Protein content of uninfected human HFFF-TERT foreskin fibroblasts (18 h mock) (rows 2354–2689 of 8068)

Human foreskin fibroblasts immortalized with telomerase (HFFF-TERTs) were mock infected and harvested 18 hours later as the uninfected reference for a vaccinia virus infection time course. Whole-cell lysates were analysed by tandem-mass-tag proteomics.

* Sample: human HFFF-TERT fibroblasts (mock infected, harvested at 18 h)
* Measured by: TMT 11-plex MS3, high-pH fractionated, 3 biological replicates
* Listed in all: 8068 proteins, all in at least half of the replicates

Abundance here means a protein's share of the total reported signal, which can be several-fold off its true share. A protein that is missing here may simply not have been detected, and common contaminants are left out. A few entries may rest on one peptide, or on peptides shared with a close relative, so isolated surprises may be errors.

gene	share (ppm)
MPDZ	110
SEC62	110
IPO4	110
PDLIM2	110
OTUD4	110
ZNFX1	110
ARMCX2	110
AP3S1	110
HM13	110
STXBP5	110
PLCB1	110
PGM2L1	110
PLCB4	110
SF3B6	110
TRIM56	110
ERCC6L	110
SLIRP	110
VAV2	110
GMPPB	110
FDPS	110
FHL3	110
MAVS	110
PTCD3	110
SUGP1	100
TUBGCP3	100
GALK1	100
ATP11C	100
RPL35	100
ACSS2	100
RBM27	100
ANKMY2	100
VPS33A	100
STRN3	100
DHFR	100
ZC2HC1A	100
CSNK2A1	100
DARS2	100
APAF1	100
RB1CC1	100
ADAM17	100
PFDN1	100
DDX47	100
PAPOLA	100
MINK1	100
SLIT2	100
TRAFD1	100
LNPK	100
APRT	100
NUTF2	100
ARHGAP12	100
MRPL19	100
COG6	100
BRIX1	100
DOCK9	100
USE1	100
LARP4B	100
MAP3K7	100
H1-10	100
BCAS2	100
DDX39A	100
MXRA7	100
RNF114	100
TIMM10	100
HSBP1	100
DCTN3	100
RRAS2	100
IDH3B	100
ACTR3B	100
HLA-C	100
COG5	100
ITPA	100
DLGAP4	100
SFXN3	100
MAPK8	100
ARFGAP1	100
TNS2	100
SREK1	100
TRNT1	100
NAA35	100
EIF2B3	100
ALDH16A1	100
FMN2	100
SMARCD2	100
USP16	100
TBC1D8B	100
RIPOR1	100
ARHGEF18	100
GLB1	100
FRMD4A	100
ATG7	100
RMDN3	100
HMBS	100
EFHD1	100
CSNK2A2	100
JPT1	100
STX5	100
GRN	100
TXNIP	100
METTL3	100
TIGAR	100
LUC7L	100
MRPS31	100
HPRT1	100
YTHDF2	100
PPP1CB	100
TCF20	100
DHCR24	100
XPO7	100
ETHE1	100
AKR7A2	100
PLBD2	100
EIF6	100
ANK1	100
SAR1B	100
STAG1	100
ARGLU1	100
ITPR2	100
PSMB2	100
PPIL3	100
HMGA2	100
CHUK	100
CDC40	100
KDSR	100
ATL1	100
NUF2	100
NT5DC1	100
MORF4L1	100
HAT1	100
PSMB4	100
GPSM1	100
CPSF2	100
VPS36	100
GATAD2A	100
ARF6	100
CWC22	100
NOC2L	100
CHID1	100
SURF6	100
NOSIP	100
MEPCE	100
STT3B	100
PFDN5	100
NCBP3	100
NPTN	100
FAM98B	100
ALDH1B1	100
PRPSAP1	100
AFAP1	100
DNAJC21	100
ASAH1	100
ATP6V1D	99
EIF1B	99
TPMT	99
PDCD5	99
GLMN	99
NUP37	99
EXOC8	99
CASK	99
RRP9	99
SDC4	99
MAPK14	99
USP11	99
VAC14	99
STK4	99
SNRPB2	99
LEMD2	99
MTAP	99
EXD2	99
POGLUT2	98
FMNL3	98
RUSF1	98
BRAP	98
CDK12	98
YARS2	98
LRCH3	98
CSTB	98
TIMM50	98
PSMD7	98
SNX4	98
SEPTIN4	98
LSM2	98
NMT2	98
NAV3	98
CMAS	98
TEX10	98
CD81	97
KIF1C	97
ERAP2	97
CAB39	97
SFRP1	97
PARD3	97
BYSL	97
NFIC	97
UBE3C	97
GTF3C4	97
MECP2	97
MARK3	97
CTDP1	97
DCAF6	97
NUDT9	97
UBR2	97
STARD13	96
MAT2B	96
CCPG1	96
ATAD3A	96
CMTR1	96
COX5B	96
CCDC86	96
CHLSN	96
PRKAG1	96
NUDT21	96
SDC2	96
TOM1L2	96
PIK3R2	96
OGFR	96
SMARCB1	96
COLEC12	96
UTP4	95
LRSAM1	95
YTHDC2	95
RAB21	95
POLR2E	95
ATP1B1	95
TBC1D4	95
CENPV	95
SETD3	95
SLC25A11	95
AVEN	95
GNL1	95
YY1	95
MBD2	95
FMR1	95
DFFA	95
HMMR	95
PPP1R13L	95
TNPO2	95
TSFM	95
TERF2IP	95
CD99	95
CYRIB	94
UBXN1	94
GEMIN4	94
BAG5	94
KLC4	94
TSC2	94
MPST	94
CPT2	94
H2AZ1	94
GNG12	94
NEDD4	94
TMOD2	94
INTS4	94
SLAIN2	94
BAG6	94
SH3GLB1	94
GPX1	94
FAH	94
RABL6	94
TTLL12	94
TTC4	94
IGBP1	94
PUS1	94
RIC8A	94
ASMTL	94
SRSF5	94
LSM14A	94
UTP18	93
MARCKSL1	93
SCAF1	93
DDAH1	93
HDGFL3	93
RHOG	93
DYNLL2	93
HTT	93
TXNRD2	93
GPATCH4	93
HELLS	93
UFD1	93
GNA13	93
RNF14	93
CTBP2	93
AP2S1	93
MICAL2	93
RAI1	93
CD151	93
KIF14	93
UBA5	93
SNRNP40	93
MALT1	93
DYSF	92
ZNF622	92
RAB10	92
PDPK1	92
PRKAR1B	92
TRAF2	92
CWF19L1	92
FOXK1	92
IREB2	92
ERI3	92
PTPRM	92
FAM3C	92
NFATC4	92
HABP4	92
CHERP	92
NACC1	92
AGRN	92
DAP3	92
NUDCD3	92
PPWD1	92
ABHD12	92
PGP	92
CYB5R1	92
L1CAM	92
JPH2	92
PKN1	92
THY1	92
AKAP8L	92
PDPR	91
CNPY4	91
RFC2	91
SOD2	91
SGPL1	91
TIPRL	91
EXOSC2	91
CD46	91
RPS27	91
DAPK3	91
OSBPL1A	91
WTAP	91
TACC3	91
DDB2	91
EWSR1	91
NSRP1	91
PIGS	91
LYPLA2	91
TCEA3	91